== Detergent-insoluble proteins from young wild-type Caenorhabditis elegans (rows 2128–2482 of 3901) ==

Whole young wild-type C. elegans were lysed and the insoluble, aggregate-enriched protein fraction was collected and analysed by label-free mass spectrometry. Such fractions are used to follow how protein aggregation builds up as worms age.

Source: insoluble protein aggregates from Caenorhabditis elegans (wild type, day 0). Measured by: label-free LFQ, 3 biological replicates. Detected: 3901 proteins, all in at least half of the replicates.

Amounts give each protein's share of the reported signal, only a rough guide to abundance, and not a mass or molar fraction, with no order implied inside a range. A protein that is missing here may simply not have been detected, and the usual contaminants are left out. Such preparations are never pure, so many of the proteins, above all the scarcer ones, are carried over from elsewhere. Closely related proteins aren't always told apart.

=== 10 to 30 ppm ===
  2O16 (2O16)
  aakb-2 (Association with the SNF1 complex (ASC) domain-containing protein)
  aap-1 (Phosphoinositide 3-kinase adapter subunit)
  abhd-11.2 (sn-1-specific diacylglycerol lipase ABHD11)
  acdh-2 (Short/branched chain specific acyl-CoA dehydrogenase, mitochondrial)
  acdh-8 (medium-chain acyl-CoA dehydrogenase)
  acl-5 (Phospholipid/glycerol acyltransferase domain-containing protein)
  acox-1.4/acox-1.3 (Acyl-coenzyme A oxidase acox-1.4)
  acp-1 (Putative acid phosphatase 1)
  alkb-8 (Fe2OG dioxygenase domain-containing protein)
  anp-1 (Aminopeptidase)
  aos-1 (SUMO-activating enzyme subunit aos-1)
  apm-1 (MHD domain-containing protein)
  aps-1 (AP complex subunit sigma)
  asp-14 (Peptidase A1 domain-containing protein)
  atg-3 (Autophagy-related protein 3)
  atg-4.1 (Cysteine protease atg-4.1)
  atg-5 (Autophagy-related protein 5)
  B0272.4 (Uncharacterized protein B0272.4)
  B0507.8 (Protein containing ALS2cr12 (ALS2CR12) signature)
  bas-1 (Aromatic-L-amino-acid decarboxylase)
  C06E1.9 (Uncharacterized protein C06E1.9)
  C08F8.3 (Uncharacterized protein)
  C10B5.3 (Uncharacterized protein)
  C10C5.4 (Aminoacylase-1)
  C16A3.6 (Protein MAK16 homolog)
  C16C10.4 (Probable histone deacetylase complex subunit SAP18)
  C18A3.3 (Probable rRNA-processing protein EBP2 homolog)
  C23G10.2 (RutC family protein C23G10.2)
  C23H3.2 (DUF3810 domain-containing protein)
  C27A7.5 (asparaginase)
  C35D10.6 (NADP-dependent oxidoreductase domain-containing protein)
  C36B7.6 (Cleft lip and palate transmembrane protein 1 homolog)
  C44B7.5 (Uncharacterized protein C44B7.5)
  C46C2.2 (Major facilitator superfamily (MFS) profile domain-containing protein)
  C49H3.3 (UPF0642 protein YBL028C)
  C55A6.3 (DeHydrogenases, Short chain)
  cat-4 (GTP cyclohydrolase 1)
  cav-1 (Caveolin-1)
  cdc-48.3 (ATPase family protein 2 homolog)
  cdk-12 (Cyclin-dependent kinase 12)
  cdr-4 (CaDmium Responsive)
  CELE_D2023.6 (ABC1 atypical kinase-like domain-containing protein)
  CELE_F08F8.7 (Ribulose-phosphate 3-epimerase)
  CELE_F10A3.17 (DUF38 domain-containing protein)
  CELE_F17A9.5 (NADH:flavin oxidoreductase/NADH oxidase N-terminal domain-containing protein)
  CELE_F18A1.7 (Chondroitin proteoglycan 4 domain-containing protein)
  CELE_F19B10.10 (RING-type domain-containing protein)
  CELE_F23D12.11 (GLOBIN domain-containing protein)
  CELE_F25B4.7 (ADP/ATP translocase)
  CELE_F26F4.2 (PDZ domain-containing protein)
  CELE_F27C1.2 (Copper transport protein)
  CELE_F28C6.8 (Phosphatidylglycerophosphatase and protein-tyrosine phosphatase 1)
  CELE_F31D4.2 (Sugar phosphate phosphatase)
  CELE_F40F4.7 (N-terminal methionine N(alpha)-acetyltransferase NatE)
  CELE_F41G3.6 (DUF2013 domain-containing protein)
  CELE_F49C12.15 (Serine/arginine repetitive matrix protein 2-like)
  CELE_F53F4.16 (Uncharacterized protein)
  CELE_F56B3.11 (Mitochondrial import inner membrane translocase subunit Tim21)
  CELE_H03A11.2 (NLPC_P60 domain-containing protein)
  CELE_H04M03.3 (DeHydrogenases, Short chain)
  CELE_H05C05.1 (RRM domain-containing protein)
  CELE_K03B8.6 (Uncharacterized protein)
  CELE_K05C4.5 (WD_REPEATS_REGION domain-containing protein)
  CELE_K06A5.2 (DUF389 domain membrane protein)
  CELE_R04B5.5 (Sorbitol dehydrogenase)
  CELE_R166.2 (Cleft lip and palate transmembrane protein 1 homolog)
  CELE_T02H6.1 (WD_REPEATS_REGION domain-containing protein)
  CELE_T04A11.1 (Phenazine biosynthesis-like domain-containing protein)
  CELE_T04B8.5 (Solute carrier family 12 member 9)
  CELE_T04F3.1 (Aminotransferase class I/classII large domain-containing protein)
  CELE_T04G9.4 (L-aminoadipate-semialdehyde dehydrogenase-phosphopantetheinyl transferase)
  CELE_T08B1.1 (Major facilitator superfamily (MFS) profile domain-containing protein)
  CELE_T20B3.1 (Choline/carnitine acyltransferase domain-containing protein)
  CELE_T20D3.6 (HIG1 domain-containing protein)
  CELE_T23G11.7 (Vacuolar protein sorting-associated protein VTA1 homolog)
  CELE_W02H5.8 (Triokinase/FMN cyclase)
  CELE_W06B4.1 (Lipase_3 domain-containing protein)
  CELE_Y110A7A.15 (Similarity)
  CELE_Y32H12A.7 (ABC1 atypical kinase-like domain-containing protein)
  CELE_Y45F10D.7 (WD_REPEATS_REGION domain-containing protein)
  CELE_Y47G6A.18 (Golgi phosphoprotein 3 homolog sauron)
  CELE_Y49E10.4 (protein disulfide-isomerase)
  CELE_Y53G8AR.8 (ATP synthase subunit s-like protein)
  CELE_Y54G11A.17 (L51_S25_CI-B8 domain-containing protein)
  CELE_Y57A10A.31 (RING-type domain-containing protein)
  CELE_Y65B4A.8 (Cytidyltransferase-like domain-containing protein)
  CELE_Y66D12A.19 (ArgoN domain-containing protein)
  CELE_Y67D8A.2 (Phosphorylase b kinase regulatory subunit)
  CELE_Y71F9AL.12 (Increased recombination centers protein 6)
  CELE_Y71F9AL.9 (CUE domain-containing protein)
  CELE_Y73C8B.3 (AB hydrolase-1 domain-containing protein)
  CELE_Y82E9BR.14 (Glycolipid transfer protein domain-containing protein)
  CELE_Y82E9BR.16 (Major facilitator superfamily (MFS) profile domain-containing protein)
  CELE_Y87G2A.13 (Lysosomal cobalamin transporter)
  CELE_Y94H6A.10 (Ulp1 protease family, C-terminal catalytic domain containing protein)
  CELE_ZK1128.7 (SHSP domain-containing protein)
  CELE_ZK858.6 (Transmembrane 9 superfamily member)
  CELE_ZK909.3 (Guanosine-3',5'-bis(diphosphate) 3'-pyrophosphohydrolase MESH1)
  cest-32 (Carboxylic ester hydrolase)
  cfim-1 (Cleavage and polyadenylation specificity factor subunit 5)
  chin-1 (Chimerin 2)
  chp-1 (Cysteine and histidine-rich domain-containing protein 1)
  cmtr-1 (Cap-specific mRNA (nucleoside-2'-O-)-methyltransferase 1)
  cogc-1 (Conserved oligomeric Golgi complex subunit 1)
  cogc-6 (Conserved oligomeric Golgi complex subunit 6)
  cogc-8 (Conserved oligomeric Golgi complex subunit 8)
  col-138 (Nematode cuticle collagen N-terminal domain-containing protein)
  copz-1 (Probable coatomer subunit zeta)
  coq-1 (All trans-polyprenyl-diphosphate synthase PDSS1)
  cox-18 (Cytochrome OXidase assembly protein)
  cox-7c (Cytochrome c oxidase polypeptide VIIc)
  cpin-1 (Amidohydrolase-related domain-containing protein)
  crml-1 (CARMIL pleckstrin homology domain-containing protein)
  csn-5 (COP9 signalosome complex subunit 5)
  cst-1 (Serine/threonine-protein kinase cst-1)
  cul-5 (Cullin-5)
  cyk-3 (Ubiquitin carboxyl-terminal hydrolase cyk-3)
  cyk-4 (Rac GTPase-activating protein 1)
  cyp-37a1 (CYtochrome P450 family)
  dao-5 (Nucleolar protein dao-5)
  daz-1 (DAZ protein 1)
  denn-4 (DENN domain type RAB GEF)
  dhs-1 (Retinol dehydrogenase 12-like)
  dhs-19 (DeHydrogenases, Short chain)
  dhs-2 (17-beta-hydroxysteroid dehydrogenase type 6)
  dnbp-1 (SH3 domain-containing protein)
  dnj-25 (Auxilin)
  dohh-1 (Deoxyhypusine hydroxylase)
  dpy-28 (Condensin complex subunit 1)
  eak-7 (MTOR-associated protein MEAK7)
  egal-1 (Egalitarian protein homolog)
  ego-1 (RNA-directed RNA polymerase)
  eif-1 (SUI1 domain-containing protein)
  ekl-1 (Tudor domain-containing protein)
  emb-27 (Cell division cycle protein 16 homolog)
  emc-3 (ER membrane protein complex subunit 3)
  esyt-2 (C2 domain-containing protein)
  evl-14 (Cnd1 domain-containing protein)
  exc-4 (Chloride intracellular channel exc-4)
  exoc-8 (Exocyst component Exo84 C-terminal domain-containing protein)
  F08B12.4 (Uncharacterized protein F08B12.4)
  F09E5.8 (Pyridoxal phosphate homeostasis protein)
  F22B5.10 (Calcium load-activated calcium channel homolog)
  F25B5.6 (Putative folylpolyglutamate synthase)
  F37H8.5 (GILT-like protein F37H8.5)
  F40F8.1 (UMP-CMP kinase 2)
  F46F11.1 (Inositol hexakisphosphate and diphosphoinositol-pentakisphosphate kinase)
  faah-1 (Fatty acid amide hydrolase 1)
  fat-6 (Delta(9)-fatty-acid desaturase fat-6)
  fbf-2 (Fem-3 mRNA-binding factor 2)
  fbxa-72 (DUF38 domain-containing protein)
  gck-1 (Germinal center kinase 1)
  gck-3 (Germinal center kinase 3)
  gcy-28 (Receptor-type guanylate cyclase gcy-28)
  gei-17 (E3 SUMO-protein ligase gei-17)
  gex-2 (Cytoplasmic FMR1-interacting protein homolog)
  gid-1 (B30.2/SPRY domain-containing protein)
  gip-2 (Gamma-tubulin interacting protein 2)
  git-1 (Arf-GAP domain-containing protein)
  gld-2 (Poly(A) RNA polymerase gld-2)
  glna-1 (glutaminase)
  gls-1 (Germline survival defective-1)
  gly-5 (Polypeptide N-acetylgalactosaminyltransferase 5)
  gmap-1 (GM2 Activator Protein family member)
  gop-2 (GPN-loop GTPase 1)
  grd-10 (Ground-like domain-containing protein)
  gsp-4/gsp-3 (Serine/threonine-protein phosphatase PP1-delta)
  gst-20 (glutathione transferase)
  gst-28 (glutathione transferase)
  haf-2 (ABC-type antigen peptide transporter)
  hat-1 (Histone acetyltransferase type B catalytic subunit)
  herc-1 (HECT domain-containing protein)
  hipr-1 (Huntington interacting protein related 1)
  hmg-12 (High mobility group protein hmg-12)
  hmg-3 (FACT complex subunit ssrp1-B)
  hmp-2 (Beta-catenin-like protein hmp-2)
  hoe-1 (Zinc phosphodiesterase ELAC protein 2 homolog)
  hpo-8 (Very-long-chain (3R)-3-hydroxyacyl-CoA dehydratase hpo-8)
  hsp-12.2 (Heat shock protein Hsp-12.2)
  iars-2 (isoleucine--tRNA ligase)
  ifet-1 (Translational repressor ifet-1)
  ikke-1 (Inhibitor of nuclear factor kappa-B kinase epsilon subunit homolog 1)
  inx-5 (Innexin-5)
  ipla-1 (Intracellular phospholipase A1)
  klp-16 (Kinesin-like protein)
  lbp-5 (Fatty acid-binding protein homolog 5)
  let-268 (Multifunctional procollagen lysine hydroxylase and glycosyltransferase)
  let-355 (RNA helicase)
  letm-1 (Mitochondrial proton/calcium exchanger protein)
  lex-1 (Tat-binding homolog 7)
  lid-1 (Abhydrolase domain-containing protein lid-1)
  lin-35 (Retinoblastoma-like protein homolog lin-35)
  lin-61 (Protein lin-61)
  lipl-5 (Lipase lipl-5)
  lpd-9 (LiPid Depleted)
  lpin-1 (LNS2/PITP domain-containing protein)
  lst-4 (Sorting nexin lst-4)
  mak-2 (MAP kinase-activated protein kinase mak-2)
  marg-1 (Pharyngeal MARGginal cell marker)
  mat-1 (Cell division cycle protein 27 homolog)
  mat-2 (Anaphase-promoting complex subunit 1)
  max-2 (Serine/threonine-protein kinase max-2)
  mboa-2 (O-acyltransferase)
  mcat-1 ([acyl-carrier-protein] S-malonyltransferase)
  mcu-1 (Calcium uniporter protein, mitochondrial)
  mek-1 (Dual specificity mitogen-activated protein kinase kinase mek-1)
  mig-15 (Serine/threonine-protein kinase mig-15)
  miro-1 (Mitochondrial Rho GTPase 1)
  mlc-5 (Myosin-2 essential light chain)
  mlt-3 (SAM domain-containing protein)
  mpst-3 (Sulfurtransferase)
  mrck-1 (Serine/threonine-protein kinase mrck-1)
  mrpl-20 (Mitochondrial Ribosomal Protein, Large)
  mrpl-42 (Large ribosomal subunit protein mL42)
  mrpl-46 (Large ribosomal subunit protein mL46)
  mrpl-58 (Large ribosomal subunit protein mL62)
  mrps-14 (Small ribosomal subunit protein uS14m)
  mrps-21 (Mitochondrial Ribosomal Protein, Small)
  msi-1 (RNA-binding protein Musashi homolog 1)
  mspn-1 (Mitochondrial sorting homolog)
  mter-4 (Mitochondrial transcription termination factor family protein)
  mtx-1 (Metaxin-1 homolog)
  ncl-1 (B-box type zinc finger protein ncl-1)
  ncx-3 (Calx-beta domain-containing protein)
  nduv-3 (NADH dehydrogenase [ubiquinone] flavoprotein 3, mitochondrial)
  ned-8 (Ubiquitin-like protein NEDD8)
  nhx-2 (Na(+)/H(+) exchanger protein 2)
  nlp-24 (Neuropeptide-Like Protein)
  nmrk-1 (Molybdopterin synthase catalytic subunit)
  noah-1 (NOmpA Homolog (Drosophila nompA: no mechanoreceptor potential A))
  nova-1 (K Homology domain-containing protein)
  npp-14 (Nuclear pore complex protein 14)
  npp-2 (Nuclear pore complex protein Nup85)
  npp-24 (Protein npp-24)
  npp-25 (Transmembrane protein 33 homolog)
  nrf-5 (Nose resistant to fluoxetine protein 5)
  nstp-5 (UDP-galactose transporter)
  obr-1 (Oxysterol-binding protein)
  odr-4 (Odorant response abnormal protein 4)
  osm-1 (Intraflagellar transport protein osm-1)
  oxy-5 (Uncharacterized protein)
  panl-3 (PAN2-PAN3 deadenylation complex subunit PAN3)
  patr-1 (Protein PAT1 homolog 1)
  pbrm-1 (Bromo domain-containing protein)
  perm-3 (ER membrane protein complex subunit 4)
  pfkb-1.2 (6-phosphofructo-2-kinase/fructose-2,6-bisphosphatase)
  pgap-1 (GPI inositol-deacylase)
  pgp-6 (p-GlycoProtein related)
  pig-1 (Maternal embryonic leucine zipper kinase)
  pkc-2 (Protein kinase C-like 2)
  pnpt-1 (polyribonucleotide nucleotidyltransferase)
  popl-1 (Ribonucleases P/MRP protein subunit popl-1)
  ppk-2 (1-phosphatidylinositol-5-phosphate 4-kinase)
  pps-1 (Bifunctional 3'-phosphoadenosine 5'-phosphosulfate synthase pps-1)
  pptr-2 (Serine/threonine protein phosphatase 2A regulatory subunit)
  prmt-5 (Protein arginine N-methyltransferase 5)
  prmt-7 (Protein arginine N-methyltransferase 7)
  prp-3 (U4/U6 small nuclear ribonucleoprotein Prp3)
  ptp-2 (Tyrosine-protein phosphatase non-receptor type ptp-2)
  pugs-8 (Cystatin domain-containing protein)
  pus-1 (tRNA pseudouridine synthase)
  pwp-1 (WD_REPEATS_REGION domain-containing protein)
  pxl-1 (Paxillin homolog 1)
  R05D3.9/R05D3.10 (Uncharacterized protein R05D3.9)
  R166.3 (Uncharacterized protein R166.3)
  rad-8 (Reticulon-4-interacting protein 1, mitochondrial)
  rbc-1 (RAVE complex protein Rav1 C-terminal domain-containing protein)
  rbc-2 (WD_REPEATS_REGION domain-containing protein)
  rcs-1 (RING-type domain-containing protein)
  repo-1 (Splicing factor 3A subunit 2)
  rga-4 (Rho-GAP domain-containing protein)
  rha-2 (Putative ATP-dependent RNA helicase rha-2)
  riok-3 (Serine/threonine-protein kinase RIO3)
  rle-1 (Regulation of longevity by E3 ubiquitin-protein ligase)
  rmd-1 (Regulator of microtubule dynamics protein 1)
  rnp-3 (RRM domain-containing protein)
  rnp-4 (RNA-binding protein rnp-4)
  rnp-7 (U1 small nuclear ribonucleoprotein 70 kDa)
  rpac-19 (Probable DNA-directed RNA polymerases I and III subunit RPAC2)
  rpb-7 (DNA-directed RNA polymerase II subunit RPB7)
  rsr-2 (SRRM2 protein homolog rsr-2)
  sams-4 (Probable S-adenosylmethionine synthase 4)
  sax-2 (MOR2-PAG1_N domain-containing protein)
  scc-2 (Nipped-B-like protein scc-2)
  sec-61.G (Protein transport protein Sec61 subunit gamma)
  sec-62 (Translocation protein SEC62)
  sec-8 (Exocyst complex component 4)
  sel-9 (Suppressor/enhancer of lin-12 protein 9)
  sid-3 (Tyrosine-protein kinase sid-3)
  smg-8 (Nonsense-mediated mRNA decay factor SMG8)
  smrd-1 (SWI/SNF-related matrix-associated actin-dependent regulator of chromatin subfamily A containing DEAD/H box 1 homolog)
  snr-6 (Probable small nuclear ribonucleoprotein E)
  snr-7 (Probable small nuclear ribonucleoprotein G)
  snx-3 (Sorting nexin-3)
  soap-1 (HEAT repeat-containing protein 5B)
  soc-2 (Leucine-rich repeat protein soc-2)
  spas-1 (Spastin homolog)
  sptl-2 (Serine palmitoyltransferase 2)
  sqst-2 (ZZ-type domain-containing protein)
  srr-4 (Serpentine Receptor, class R)
  sup-36 (SUPpressor)
  swan-1 (WD_REPEATS_REGION domain-containing protein)
  swsn-7 (SWI/SNF chromatin remodeling complex subunit swsn-7)
  T01D1.4 (Probable inactive acireductone dioxygenase 1)
  T23G5.2 (CRAL-TRIO domain-containing protein T23G5.2)
  tag-296 (Glycolipid transfer protein domain-containing protein)
  tag-96 (Galactokinase)
  tap-1 (TGF-beta-activated kinase 1 and MAP3K7-binding protein 1)
  tat-1 (Phospholipid-transporting ATPase tat-1)
  tep-1 (TEP1-F)
  tgs-1 (Trimethylguanosine synthase)
  thoc-5 (THO complex subunit 5)
  tmed-3 (GOLD domain-containing protein)
  tmyb-1 (TOM1-like protein 2)
  tns-1 (Tensin homolog)
  tra-3 (Calpain-5)
  trm-1 (tRNA (guanine(26)-N(2))-dimethyltransferase)
  trx-4 (Thioredoxin)
  tsg-101 (Tumor susceptibility gene 101 protein)
  ttbk-2.2 (non-specific serine/threonine protein kinase)
  ttbk-8.2 (non-specific serine/threonine protein kinase)
  ttr-15 (Transthyretin-like protein 15)
  ttr-18 (Transthyretin-like family protein)
  uba-2 (SUMO-activating enzyme subunit uba-2)
  ubr-1 (E3 ubiquitin-protein ligase ubr-1)
  ufd-1 (Ubiquitin fusion degradation protein 1 homolog)
  ugt-19 (glucuronosyltransferase)
  ugt-49 (UDP-glucuronosyltransferase)
  ugt-60 (Putative UDP-glucuronosyltransferase ugt-60)
  ule-1 (Chitin-binding type-2 domain-containing protein)
  ule-2 (Uterine Lumin Expressed/locailized)
  ulp-2 (Ubiquitin-like protease 2)
  unc-115 (Actin-binding lim zn-finger protein limatin involved in axon guidance)
  unc-33 (Protein unc-33)
  unc-59 (Septin)
  unc-61 (Septin)
  unc-73 (CRAL-TRIO domain-containing protein)
  unc-97 (LIM domain-containing protein unc-97)
  usip-1 (U6 snRNA-specific terminal uridylyltransferase)
  vps-15 (non-specific serine/threonine protein kinase)
  vps-18 (Vacuolar protein sorting-associated protein 18 homolog)
  vps-34 (Phosphatidylinositol 3-kinase catalytic subunit type 3)
  wdr-5.1 (WD repeat-containing protein wdr-5.1)
  xpd-1 (General transcription and DNA repair factor IIH helicase subunit XPD)
  xpf-1 (DNA repair endonuclease XPF)
  xpo-3 (Exportin-T)
  xrn-2 (5'-3' exoribonuclease 2 homolog)
  y62h9a.3 (Candidate secreted effector protein)
  yars-1 (Tyrosine--tRNA ligase)
  zig-12 (Ig-like domain-containing protein)
  ZK512.8 (Uncharacterized protein ZK512.8)
  ZK686.2 (Putative ATP-dependent RNA helicase ZK686.2)
  zmp-4 (Peptidase metallopeptidase domain-containing protein)
  ztf-7 (Zinc finger protein ztf-7)